Title: Nes nestin, Cavia porcellus [XP_003475442.1]

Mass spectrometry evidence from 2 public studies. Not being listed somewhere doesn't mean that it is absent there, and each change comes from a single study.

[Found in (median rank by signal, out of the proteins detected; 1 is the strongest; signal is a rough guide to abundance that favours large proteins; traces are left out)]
• choroid; rank 530 of 6700 (1 study)
• sclera; rank 1200 of 6100 (1 study)

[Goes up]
• left ventricle free wall of guinea pig hearts; aortic constriction plus isoproterenol heart failure vs sham control: 1.9× (n=4)

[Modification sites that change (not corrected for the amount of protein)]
• S1133 phosphorylation (XP_003475442.1): left ventricle free wall of guinea pig hearts; aortic constriction plus isoproterenol heart failure vs sham control: 1.8× lower (n=4)
• S1396 phosphorylation (XP_003475442.1): left ventricle free wall of guinea pig hearts; aortic constriction plus isoproterenol heart failure vs sham control: 1.4× lower (n=4)
• S1420 phosphorylation (XP_003475442.1): left ventricle free wall of guinea pig hearts; aortic constriction plus isoproterenol heart failure vs sham control: 1.4× lower (n=4)
• S1432 phosphorylation (XP_003475442.1): left ventricle free wall of guinea pig hearts; aortic constriction plus isoproterenol heart failure vs sham control: 1.9× lower (n=4)
• S352 phosphorylation (XP_003475442.1): left ventricle free wall of guinea pig hearts; aortic constriction plus isoproterenol heart failure vs sham control: 1.8× lower (n=4)
• S452 phosphorylation (XP_003475442.1): left ventricle free wall of guinea pig hearts; aortic constriction plus isoproterenol heart failure vs sham control: 1.4× lower (n=4)
• S456 phosphorylation (XP_003475442.1): left ventricle free wall of guinea pig hearts; aortic constriction plus isoproterenol heart failure vs sham control: 1.9× lower (n=4)
• S488 phosphorylation (XP_003475442.1): left ventricle free wall of guinea pig hearts; aortic constriction plus isoproterenol heart failure vs sham control: 1.6× higher (n=4)
• T1136 phosphorylation (XP_003475442.1): left ventricle free wall of guinea pig hearts; aortic constriction plus isoproterenol heart failure vs sham control: 1.4× lower (n=4)